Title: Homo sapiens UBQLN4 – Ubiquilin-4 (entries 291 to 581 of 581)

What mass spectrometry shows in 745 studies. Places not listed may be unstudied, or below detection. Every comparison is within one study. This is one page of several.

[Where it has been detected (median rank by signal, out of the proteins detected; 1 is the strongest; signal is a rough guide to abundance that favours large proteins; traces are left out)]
• lung: #3200 of 8800 (3 studies, 2300 to 3200)
• MKL-1 cells (Homo sapiens with Merkel cell polyomavirus): #2100 of 3900 (1 study)
• RPE1 cells: #2400 of 5100 (2 studies, 2100 to 2700)
• brain: #2400 of 4900 (4 studies, 1500 to 3200)
• ARPE-19 cells: #2800 of 6600 (2 studies, 1300 to 4200)
• Huh1 cells: #2600 of 5900 (2 studies, 1300 to 3900)
• coronary artery endothelial cells: #2400 of 4800 (1 study)
• SK-N-SH cells (Homo sapiens with Japanese encephalitis virus): #1900 of 3200 (1 study)
• SU.86.86 cells: #3000 of 7900 (1 study)
• HBEC3-KT cells: #2300 of 4600 (1 study)
• kidney tubules: #2400 of 5000 (1 study)
• stem cell-derived cerebral organoids: #2600 of 5600 (1 study)
• ABC-1 cells: #2000 of 3300 (1 study)
• peripheral blood leukemia cells: #2600 of 5600 (3 studies, 1700 to 2800)
• LS1034 cells: #3100 of 7900 (1 study)
• U937 cells: #2500 of 5400 (6 studies, 1600 to 4200)
• SNU-423 cells: #2800 of 6600 (1 study)
• HK-2 cells: #2400 of 4600 (2 studies, 2200 to 2500)
• HGEK-16 gingival keratinocytes (Homo sapiens with Aggregatibacter actinomycetemcomitans): #2000 of 3300 (1 study)
• pancreatic duct-like organoids: #2500 of 5200 (2 studies, 2300 to 2700)
• bronchial epithelial cells: #2400 of 4600 (2 studies, 2200 to 2600)
• small airway: #1800 of 2600 (1 study)
• hepatic progenitor cells: #2000 of 3400 (1 study)
• hESC-derived organoids: #3000 of 7200 (1 study)
• gastric cancer cell lines: #3000 of 7500 (1 study)
• kidney tubular epithelial cells: #3400 of 9200 (1 study)
• Jurkat cells: #3000 of 7100 (10 studies, middle half 1500 to 3600)
• conventional CD4+ T cells: #1900 of 3000 (1 study)
• pancreatic tumor: #3200 of 8200 (2 studies, 2300 to 4100)
• microglia: #3000 of 7200 (1 study)
• AC16 cells: #2900 of 6500 (2 studies, 2800 to 3000)
• glioblastoma cells: #3000 of 7200 (3 studies, 3000 to 4800)
• DAOY cells: #2800 of 5900 (2 studies, 2500 to 3000)
• choroid plexus organoids: #2900 of 6300 (1 study)
• LNCaP cells: #2900 of 6300 (5 studies, 1400 to 4100)
• SK-MEL-28 cells: #3700 of 11000 (1 study)
• thyroid gland: #2300 of 4000 (1 study)
• MRC-5 cells (Homo sapiens with Simian adenovirus Y25 with Severe acute respiratory syndrome coronavirus 2): #2800 of 5900 (1 study)
• MNT-1 cells: #2700 of 5800 (2 studies, 1500 to 4000)
• PEO1 cells: #2900 of 6300 (1 study)
• MRC-5 cells: #2800 of 5900 (1 study)
• urothelial tumoroids: #2200 of 3800 (1 study)
• epithelial cells: #1900 of 2900 (1 study)
• RKO cells: #3100 of 7100 (4 studies, 1700 to 4200)
• HGEK-16 gingival keratinocytes: #2000 of 3100 (1 study)
• LS174T cells: #2100 of 3500 (1 study)
• SW48 cells: #2100 of 3400 (1 study)
• SCaBER cells: #2700 of 5400 (1 study)
• RC-K8 cells: #3200 of 7800 (1 study)
• MFM223 and MDA-MB-231 cells: #3100 of 6900 (1 study)
• hCMEC/D3 cells: #2700 of 5500 (2 studies, 2000 to 3500)
• A-498 cells: #3200 of 7400 (1 study)
• ovarian tumor: #3200 of 7300 (3 studies, 2200 to 3800)
• BLM cells: #3300 of 7700 (1 study)
• MDA-MB-415 cells: #2400 of 4000 (1 study)
• PNT1A cells: #2700 of 5300 (1 study)
• aortic endothelial cells: #3500 of 8600 (1 study)
• acute myeloid leukemia cells: #2400 of 4300 (1 study)
• iPSC-derived cardiomyocyte differentiation culture: #2500 of 4400 (1 study)
• K029A cells: #3000 of 6600 (1 study)
• bronchial epithelial cells (Homo sapiens with Severe acute respiratory syndrome coronavirus 2): #2700 of 5400 (1 study)
• ACHN cells: #2200 of 3400 (1 study)
• OMM2.3 cells: #2200 of 3300 (1 study)
• regulatory T cells: #2100 of 3100 (1 study)
• VCaP cells: #3200 of 7100 (1 study)
• pluripotent stem cells: #2800 of 5600 (1 study)
• A549 cells (Homo sapiens with Severe acute respiratory syndrome coronavirus 2): #2800 of 5500 (2 studies, 2100 to 3500)
• Huh7 cells: #3200 of 7400 (9 studies, middle half 1900 to 3900)
• Ramos cells: #3100 of 6600 (3 studies, 2900 to 4700)
• monocyte-derived macrophages: #2900 of 5900 (3 studies, 1900 to 4000)
• endothelial colony forming cells: #3400 of 8300 (1 study)
• IGROV1 cells: #2700 of 5200 (1 study)
• blood outgrowth endothelial cells: #3500 of 8300 (1 study)
• Calu-3 cells: #3300 of 7400 (2 studies, 3000 to 3600)
• urothelial tumor cells: #2300 of 3700 (1 study)
• OVSAHO cells: #2700 of 5000 (1 study)
• CD3+ T cells: #2100 of 3100 (1 study)
• cardiac endothelial cells: #3600 of 8400 (1 study)
• fibroblasts (Homo sapiens with Murine respirovirus): #3300 of 7300 (1 study)
• SK-MEL-2 cells: #3200 of 6600 (1 study)
• ERα-CALUX cells: #2700 of 4700 (1 study)
• bronchial epithelial cells (Homo sapiens with Severe acute respiratory syndrome-related coronavirus): #2900 of 5400 (1 study)
• iPSC-derived midbrain dopaminergic neurons: #3200 of 6800 (2 studies, 2900 to 3500)
• brain endothelial cells: #3600 of 8500 (1 study)
• cancer-associated fibroblasts: #3100 of 6400 (1 study)
• white matter: #2900 of 5200 (2 studies, 1600 to 4100)
• N/TERT-1 keratinocytes: #3300 of 6900 (1 study)
• liver endothelial cells: #3600 of 8400 (1 study)
• lung endothelial cells: #3700 of 8500 (1 study)
• kidney endothelial cells: #3700 of 8500 (1 study)
• cervical squamous cell carcinoma cells: #3200 of 6300 (1 study)
• hepatocyte-like cells: #2300 of 3300 (1 study)
• H4 cells: #2900 of 5100 (1 study)
• KMS-34 cells: #2700 of 4700 (1 study)
• esophagus: #2300 of 3400 (1 study)
• stem cell-derived islets: #2800 of 4700 (1 study)
• LGG275 astrocytoma cells: #2900 of 5300 (1 study)
• HT-1080 cells: #2900 of 5000 (5 studies, 580 to 5200)
• fibroblasts: #3400 of 6800 (3 studies, 3300 to 3900)
• AML blasts: #2900 of 5000 (1 study)
• peripheral blood mononuclear cells: #3200 of 6300 (3 studies, 3100 to 3800)
• HCC1937 cells: #2600 of 4100 (1 study)
• CD34+ bone marrow cells: #2600 of 4100 (1 study)
• SK-N-SH cells (Homo sapiens with Severe acute respiratory syndrome coronavirus 2): #2800 of 4600 (1 study)
• induced pluripotent stem cells: #3600 of 7700 (15 studies, middle half 2000 to 4000)
• A1847 cells: #2700 of 4400 (1 study)
• frontal cortex: #3000 of 5300 (2 studies, 1300 to 4700)
• trophectoderm-like cells: #3800 of 8600 (1 study)
• iPSC-derived neurons: #3400 of 6900 (5 studies, 2800 to 4500)
• patient-derived glioblastoma cells: #2700 of 4100 (1 study)
• PSN1 cells: #3900 of 8900 (1 study)
• GP2d cells: #3300 of 6200 (1 study)
• SK-MEL-147 cells: #3700 of 8000 (1 study)
• Caco-2 cells: #3000 of 5200 (5 studies, 2400 to 3800)
• iPSC-derived macrophages: #4000 of 9100 (1 study)
• induced neurons: #3700 of 7600 (3 studies, 720 to 4800)
• LUHMES cells: #2900 of 4700 (2 studies, 2400 to 3400)
• Caco-2 cells (Homo sapiens with Severe acute respiratory syndrome coronavirus 2): #3000 of 5100 (4 studies, 3000 to 3700)
• mature monocyte-derived dendritic cells: #2600 of 3800 (1 study)
• OVCAR-8 cells: #3300 of 6000 (1 study)
• fibroblasts (Homo sapiens with human cytomegalovirus): #3400 of 6600 (1 study)
• N/TERT keratinocytes: #2900 of 4700 (1 study)
• Burkitt lymphoma tumor: #3000 of 4900 (1 study)
• Calu-3 cells (Homo sapiens with Severe acute respiratory syndrome coronavirus 2): #3700 of 7400 (3 studies, 3000 to 3800)
• U251 cells: #3500 of 6600 (2 studies, 3000 to 4000)
• NCI-H1975 cells: #3800 of 7900 (1 study)
• NCI-H660 cells: #4200 of 9500 (1 study)
• jejunal mucosa: #3500 of 6400 (1 study)
• HFFF2 cells: #3500 of 6700 (1 study)
• foreskin fibroblasts: #3700 of 7200 (1 study)
• UM-UC-3 cells: #3100 of 5200 (1 study)
• blastocyst: #3300 of 5800 (1 study)
• hippocampus: #3000 of 4800 (1 study)
• skin-derived mast cells: #2800 of 4100 (1 study)
• Capan-2 cells: #3100 of 4900 (1 study)
• pericytes (Homo sapiens with Human immunodeficiency virus 1 with Severe acute respiratory syndrome coronavirus 2): #3600 of 6500 (1 study)
• entorhinal cortex: #3100 of 4800 (1 study)
• BJ-5ta cells: #3500 of 6400 (1 study)
• pericytes (Homo sapiens with Severe acute respiratory syndrome coronavirus 2): #3600 of 6500 (1 study)
• head and neck squamous cell carcinoma tumor: #4200 of 9200 (1 study)
• LPS141 cells: #3600 of 6600 (1 study)
• Flp-In T-REx 293 cells: #4100 of 8300 (1 study)
• urinary bladder: #3000 of 4600 (1 study)
• A549-hACE2 cells (Homo sapiens with Severe acute respiratory syndrome coronavirus 2): #3700 of 6700 (1 study)
• KBM-7 cells: #3900 of 7500 (1 study)
• HFFF-TERT fibroblasts (Homo sapiens with Human betaherpesvirus 5): #4000 of 7800 (1 study)
• A549-hACE2 cells: #3700 of 6700 (1 study)
• DKFZ-BT40 cells: #3400 of 5600 (1 study)
• brain microvascular endothelial cells: #3700 of 6500 (2 studies, 3200 to 4100)
• hepatic stellate cells: #3700 of 6400 (1 study)
• liver metastasis: #3800 of 7000 (1 study)
• HaCaT cells (Homo sapiens with Human alphaherpesvirus 1): #3500 of 5800 (1 study)
• iPSC-derived retinal pigment epithelium: #4000 of 7600 (1 study)
• NCI-H1568 cells: #3900 of 7200 (1 study)
• LX-2 cells: #4000 of 7300 (2 studies, 3800 to 4200)
• LNCaP AI cells: #3800 of 6700 (1 study)
• A549 cells (Homo sapiens with Human adenovirus C serotype 5): #3500 of 5600 (1 study)
• Huh7 cells (Homo sapiens with MERS coronavirus): #3900 of 6900 (1 study)
• jejunal enterocytes: #3700 of 6200 (1 study)
• KURAMOCHI cells: #3400 of 5100 (1 study)
• U1 cells (Homo sapiens with Human immunodeficiency virus 1): #3800 of 6400 (1 study)
• hepatocytes: #3500 of 5100 (1 study)
• SKOV3-IP1 cells: #3800 of 6300 (1 study)
• right atrium: #3500 of 5200 (1 study)
• pericytes: #3900 of 6500 (1 study)
• A549 cells (Homo sapiens with Influenza B virus): #3500 of 5300 (1 study)
• articular chondrocytes: #4100 of 7200 (1 study)
• fibroblasts (Homo sapiens with Human betaherpesvirus 5): #4000 of 6900 (1 study)
• CD4+CCR6- T cells: #3400 of 5000 (1 study)
• left ventricle: #3800 of 6100 (2 studies, 3400 to 4200)
• liver: #3800 of 5900 (4 studies, 1800 to 4600)
• HEL cells: #3700 of 5500 (1 study)
• skin tumor: #4000 of 6500 (1 study)
• A431 cells: #4500 of 7900 (3 studies, 1500 to 4700)
• GSC456 glioblastoma stem cells: #4300 of 7000 (1 study)
• tumor pericytes: #3900 of 5600 (1 study)
• exocrine pancreas: #4200 of 6700 (1 study)
• valve interstitial cells: #4500 of 7600 (1 study)
• kidney tubulointerstitium: #4300 of 6800 (1 study)
• tumor: #4100 of 6200 (1 study)
• breast: #4600 of 7300 (1 study)
• colon organoids: #4600 of 7500 (1 study)
• mesangial cells: #4500 of 6800 (1 study)
• THP-1 macrophages (Homo sapiens with Vaccinia virus): #4600 of 7200 (1 study)
• Huh7 cells (Homo sapiens with SARS coronavirus): #4400 of 6500 (1 study)
• OECM-1 cells: #4500 of 6700 (1 study)
• prefrontal cortex: #5400 of 8500 (1 study)
• prostate cancer organoids: #4900 of 7100 (1 study)
• SW1463 cells: #6000 of 8600 (1 study)

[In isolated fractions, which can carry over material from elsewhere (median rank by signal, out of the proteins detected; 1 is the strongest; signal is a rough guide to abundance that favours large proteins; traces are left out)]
• hippocampus, extracellular vesicles: #170 of 870 (1 study)
• Man-13 embryonic stem cells, culture medium: #370 of 2300 (1 study)
• SH-SY5Y cells, extracellular neuromelanin-like granules: #440 of 1900 (1 study)
• HEK293F cells, cytoplasm: #800 of 5700 (1 study)
• HEK293F cells, nucleus: #790 of 5100 (1 study)
• BLaER1 cells, chromatin: #1200 of 4800 (1 study)
• engineered vascular tissue, soluble extract: #1600 of 8100 (1 study)
• PC-3 cells, membranes: #1300 of 4600 (1 study)
• HEK293 cells, chromatin: #1300 of 4500 (1 study)

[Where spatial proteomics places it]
• cytosol: U2OS cells, SGBS preadipocytes, A549 cells

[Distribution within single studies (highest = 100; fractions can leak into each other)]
• haematopoietic and lymphoid cancer cell lines 100, prostate cancer cell lines 90, autonomic ganglia cancer cell lines 74, bone cancer cell lines 72, down to pleura cancer cell lines 39
• embryoid bodies 100, foreskin fibroblasts 64, induced pluripotent stem cells 55
• UT-7 cells 100, RS4;11 cells 95, SIG-M5 cells 94, EOL-1 cells 91, down to HL-60 cells 45
• RPMI-7951 cells 100, SH-4 cells 77, SK-MEL-3 cells 62, A375 cells 54, down to G-361 cells 35
• COR-L24 cells 100, KYSE-270 cells 78, TT cells 51, SU.86.86 cells 34
• SK-N-AS cells 100, HEK293T cells 64, CAL-33 cells 53, Jurkat cells 25
• Hep3B cells 100, Huh7 cells 99, PH5CH hepatocytes 82, HLE cells 74, down to HuH-6 cells 29
• NCI-H2030 cells 100, K562 cells 73, BLM cells 72, SK-MEL-147 cells 57, down to Jurkat cells 22
• K562 cells 100, RKO cells 87, HEK293 cells 67, MCF7 cells 47, down to GAMG cells 6
• Hep3B cells 100, Huh7 cells 99, PH5CH cells 82, PH5CH-LTm cells 75, down to Huh-6 cells 29
• NIH:OVCAR-3 cells 100, OVSAHO cells 79, IGROV1 cells 75, A2780 cells 74, down to CaOV3 cells 18

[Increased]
• human 22Rv1 prostate cancer cells vs human RWPE-1 benign prostate epithelial cells; 22Rv1 prostate cancer cells vs benign RWPE-1 cells, both in MEM: 1.7x (n=3)
• human A1847 ovarian cancer cells; thalidomide-degrader-resistant vs parental: 1.7x (n=4)
• chromatin fraction of human BLaER1 cells; 24 h after induction vs uninduced, both DMSO vehicle: 1.8x (n=3)
• surgically resected breast tissue from patients with triple-negative breast cancer; triple-negative breast tumor vs matched adjacent non-tumor tissue: 1.5x (n=9)
• brain microvessels isolated from post-mortem human cortex; development group (neonates and infants) vs children and adults: 2.3x (n=10)
• embryoid bodies differentiated from human hi12 iPSCs vs human hi12 induced pluripotent stem cells; embryoid bodies vs iPSCs: 1.8x (n=3)
• embryoid bodies differentiated from human H9 embryonic stem cells vs human H9 embryonic stem cells; embryoid body differentiation vs undifferentiated stem cells: 1.4x (n=3)
• embryoid bodies differentiated from human HS980 embryonic stem cells vs human HS980 embryonic stem cells; embryoid body differentiation vs undifferentiated stem cells: 1.4x (n=3)
• laser-microdissected epithelial cells from human fallopian tube lesions and high-grade serous carcinoma; invasive carcinoma vs FOXJ1-negative epithelium: 1.5x (n=6)
• urea-soluble insoluble fraction of human HEK293 cells transfected with huntingtin exon 1 constructs; Httex1 72Q-GFP vs GFP alone: 670x (n=3)
• H9 human embryonic stem cells differentiating into induced neurons by NGN2 induction; day 4 vs day 0 of neuronal differentiation: 1.8x (n=2)
• H9 human embryonic stem cells differentiating into induced neurons by NGN2 induction; day 6 vs day 0 of neuronal differentiation: 2x (n=2)
• H9 human embryonic stem cells differentiating into induced neurons by NGN2 induction; day 8 vs day 0 of neuronal differentiation: 2.2x (n=2)
• H9 human embryonic stem cells differentiating into induced neurons by NGN2 induction; day 10 vs day 0 of neuronal differentiation: 2.2x (n=2)
• H9 human embryonic stem cells differentiating into induced neurons by NGN2 induction; day 12 vs day 0 of neuronal differentiation: 2.2x (n=2)
• human iPSC-derived NGN2-induced glial-free excitatory neurons (igNeurons) differentiated from iPSCs; 9 days of differentiation vs undifferentiated iPSCs: 1.6x (n=3)
• human K029A melanoma cells; chronic BRAF-inhibitor resistant vs parental, both DMSO-treated: 1.5x (n=3)
• liver tissue from patients with hepatocellular carcinoma; hepatocellular carcinoma tumor vs adjacent non-tumor tissue: 2.2x (n=124)
• human LNCaP prostate cancer cells vs human RWPE-1 benign prostate epithelial cells; LNCaP prostate cancer cells vs benign RWPE-1 cells, both in MEM: 1.6x (n=3)
• 3D neural stem cell spheroids derived from human SBAD2 iPSCs by neural induction vs human SBAD2 induced pluripotent stem cells; day 21 neural stem cells vs day 0 iPSCs: 1.8x (n=5)
• human induced pluripotent stem cell-derived retinal pigment epithelium monolayers; 48 h after enzymatic dissociation vs undissociated monolayer: 1.3x (n=3)
• in vitro differentiated human SGBS adipocytes; 10 µM TBBPS vs DMSO (8 days): 2.6x (n=4)
• in vitro differentiated human SGBS adipocytes; 10 µM TCBPS vs DMSO (8 days): 1.6x (n=4)
• full-thickness skin biopsies from leg wounds of healthy older adults; 2 days after wounding vs 1 day after wounding: 1.3x (n=14)
• human SKOV3-IP1 ovarian cancer cells; 500 nM decitabine vs untreated: 1.7x (n=3)
• human U251 glioblastoma cells under continuous temozolomide treatment; temozolomide for 6 days vs untreated: 1.6x (n=5)
• culture supernatant of human U937 cells; TNF plus Smac mimetic plus IDN-6556 (7 h) vs untreated: quantified only in necroptosis 7h (n=4)

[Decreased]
• human A549 lung carcinoma cells (lysate); actinomycin D + nutlin-3a vs untreated: 2.1x (n=3)
• human ASC/TERT1 adipose-derived mesenchymal stem cells carrying an empty vector; osteogenic induction for 14 days vs growth medium (day 0), mock control cells: 1.5x (n=3)
• differentiated epithelial cells of human colon organoids grown in vitro vs stem cells of human colon organoids grown in vitro; differentiated cells vs stem cells: 1.6x (n=3)
• esophageal biopsies from humans; Barrett's esophagus vs normal esophagus: 2.1x (n=5)
• human HEK293T cells; MG132 vs DMSO in complete medium: 1.7x (n=4)
• human HEK293T cells; MG132 vs DMSO in cysteine-free medium: 1.9x (n=4)
• human HepG2 cells; simvastatin (25 µM, 48 h) vs vehicle control: quantified only in control (n=3, technical repeats)
• human HL-60 acute myeloid leukemia cells; venetoclax-azacitidine resistant subline vs parental: 1.5x (n=4)
• human HT-1080 cells; PSTK knockout vs wild type, both treated with BSO: 1.6x (n=5)
• NP-40-insoluble fraction of human IMR90 lung fibroblasts; replicative senescent vs proliferative, both ATP-supplemented: 1.6x (n=4)
• human induced pluripotent stem cells 201B7 vs human dermal fibroblasts HDF1388 in culture; iPSC 201B7 vs parental dermal fibroblasts: 2.5x (n=3)
• human iPSC-derived endothelial cells vs human induced pluripotent stem cells; iPSC-derived endothelial cells (day 21) vs undifferentiated iPSCs: 5.3x (n=3)
• human induced pluripotent stem cells differentiated into keratinocytes in culture; day 17 of differentiation vs day 0: 1.6x (n=5)
• human Ff-I01 iPSCs differentiated into hepatocyte-like cells in 2D culture; day 17 of differentiation vs day 0 iPSCs: 2.3x (n=2)
• human Ff-I01 iPSCs differentiated into hepatocyte-like cells in 2D culture; day 21 of differentiation vs day 0 iPSCs: 2.2x (n=3)
• human jejunal enteroids derived from adult stem cells; basal-out suspension culture vs Matrigel culture, both in differentiation medium for 6 days: 2x (n=4)
• human jejunal enteroids derived from adult stem cells; apical-out suspension culture vs Matrigel culture, both in differentiation medium for 6 days: 3.6x (n=4)
• conditioned culture medium of human Man-13 embryonic stem cells; E6 medium (no FGF2 or TGFβ, 48 h) vs E8 medium: 28x (n=4)
• human MCF7 breast cancer cells; long-term estrogen-deprived (LTED) vs parental, both serum-starved and unstimulated: 2.1x (n=3)
• human MCF7 breast cancer cells; long-term estrogen-deprived (LTED) cells in their own estrogen-free medium vs parental cells in normal medium: 1.6x (n=3)
• human MCF7 breast cancer cells; long-term estrogen deprivation vs parental regular medium: 1.9x (n=3)
• pancreatic cells differentiated in vitro from human embryonic stem cell line HUES8; day 59 duct-like organoids vs day 13 pancreatic progenitors: 1.3x (n=3)
• human ReNcell neural stem cells differentiated into neurons; day 18 vs day 0 of neuronal induction, 2D culture: 1.3x (n=2)
• human SH-SY5Y neuroblastoma cells; retinoic acid (7 days) vs vehicle: 2.3x (n=3)
• patient-derived SU-DIPGXIII diffuse midline glioma cells; FB23-2 (8 µM, 24 h) vs DMSO: 2.1x (n=3)
• human THP-1 cells; Semliki Forest virus infection vs mock: 1.6x (n=4)
• human U1 promonocytic cells latently infected with HIV-1; prostratin vs untreated: 1.3x (n=3)

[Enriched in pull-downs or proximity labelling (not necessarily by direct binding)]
• streptavidin pull-downs of biotinylated proteins from human cells expressing TurboID constructs; TurboID-KCNK3 pull-down vs YFP or empty-vector control: quantified only in TurboID-KCNK3 (n=4)
• EdU-labelled chromatin pull-downs from human cultured cells; 1 µM EdU vs no EdU: quantified only in 1 µM EdU (n=3)
• GFP pull-downs from human cultured epithelial cells; TXNDC15-GFP pull-down vs control IP: 2.4x (n=2)
• streptavidin pull-downs from human HCT116 cells; RPN11-tag pull-down vs untagged wild-type control, both crosslinked: 22x (n=2)
• streptavidin pull-downs from in situ SDA-photo-crosslinked human HCT116 cells; biotin-tagged PSMB4 pull-down vs untagged wild-type control, both crosslinked: quantified only in PSMB4 tagged (n=3)
• anti-FLAG pull-downs from human HEK293 cells stably expressing FLAG-HA-EPOP vs anti-FLAG pull-downs from human HEK293 cells stably expressing FLAG-HA-GFP; EPOP wild-type pull-down vs GFP alone: quantified only in EPOP WT (n=4)
• anti-FLAG pull-downs from human HEK293 cells stably expressing FLAG-HA-EPOP vs anti-FLAG pull-downs from human HEK293 cells stably expressing FLAG-HA-GFP; EPOP L40A pull-down vs GFP alone: quantified only in EPOP L40A (n=4)
• anti-FLAG pull-downs from human HEK293 cells stably expressing FLAG-HA-EPOP vs anti-FLAG pull-downs from human HEK293 cells stably expressing FLAG-HA-GFP; EPOP C-terminal mutant pull-down vs GFP alone: quantified only in EPOP Cterm mutant (n=4)
• streptavidin pull-downs of probe-labelled HEK293 cell lysate; alkyne probe ABP865 pull-down vs DMSO: quantified only in Probe ABP865 (n=3)
• Strep-Tactin pull-downs from human HEK293T cell lysate; ubiquitin pull-down vs empty beads: 4.5x (n=3)
• streptavidin pull-downs of biotinylated proteins from human HEK293T cells transiently expressing APEX2 fusion proteins; GPER1-APEX2 proximity labelling vs APEX2-NES control: 4.5x (n=3)
• streptavidin pull-downs of biotinylated proteins from human HEK293T cells transiently expressing APEX2 fusion proteins; GPER1-APEX2 with estradiol vs APEX2-NES control: 4x (n=3)
• anti-HA pull-downs from human HepG2-NTCP cells transfected with empty vector or HA-tagged hepatitis B virus core protein; HBc-HA pull-down vs empty vector control pull-down: quantified only in HBc-HA (n=3)
• anti-FLAG pull-downs from human Huh7 cells; ATG7(2) pull-down vs empty vector pull-down: quantified only in ATG7(2) bait (n=3)
• anti-GFP pull-downs from nuclear extracts of human K562 cells; GFP-LSD1 pull-down vs control pull-down: 14x (n=3)
• BioID proximity-labelled proteins from human T-REx HEK293 cells; NS4A BioID vs negative control: 7.4x (n=4)

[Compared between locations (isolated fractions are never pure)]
• Homo sapiens CD4+ T cells; nucleus vs cytosol, resting cells: 2.8x lower (n=3)
• Homo sapiens CD4+ T cells; membrane/organelle fraction vs cytosol, resting cells: 1.3x lower (n=3)
• Homo sapiens; foreskin fibroblasts vs HS980 embryonic stem cells: 1.4x higher (n=3)
• Homo sapiens; HepG2 cells vs PH5CH hepatocytes: 1.6x lower (n=3)
• Homo sapiens; KURAMOCHI vs OVSAHO cells: 1.6x lower (n=6)
• Homo sapiens; KURAMOCHI vs NIHOVCAR3 cells: 2x lower (n=6)
• Homo sapiens; PC3 vs 22RV1 cells, both vehicle controls in full medium: 2.5x lower (n=2)

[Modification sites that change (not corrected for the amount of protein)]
• K46 ubiquitination (GlyGly-Lys) (Q9NRR5): human A549-ACE2 cells; SARS-CoV-2 infection (24 h) vs mock: quantified only in SARS-CoV-2 24 h (n=4)
• S114 phosphorylation (Q9NRR5): human SW-480 colorectal adenocarcinoma cells; LB-100 (4 µM, 12 h) vs untreated: 2.3x lower (n=4)
• S270 phosphorylation (Q9NRR5): human ML-1 cells; 10% serum (10 min) vs untreated: 2.8x higher (n=4)
• S295 phosphorylation (Q9NRR5): human HaCaT cells; 10% serum (10 min) vs untreated: 4.6x higher (n=4)